Title: Streptomyces coelicolor Secreted hydrolase (SCO1968)

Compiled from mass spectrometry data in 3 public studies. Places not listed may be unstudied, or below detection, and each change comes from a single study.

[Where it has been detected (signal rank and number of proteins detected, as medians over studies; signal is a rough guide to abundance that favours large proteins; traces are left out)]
* cultured cells [#440 of 1800 (3 studies, 81 to 820)]

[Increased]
* Streptomyces coelicolor colonies grown on SFM agar; strain 8H1B vs wild type: 2.1x (n=3)
* Streptomyces coelicolor colonies grown on SFM agar; strain 9H1B vs wild type: 1.9x (n=3)

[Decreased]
* Streptomyces coelicolor colonies grown on SFM agar; strain 2H1I vs wild type: 3.9x (n=3)
* Streptomyces coelicolor colonies grown on SFM agar; strain 9H1A vs wild type: 3.5x (n=3)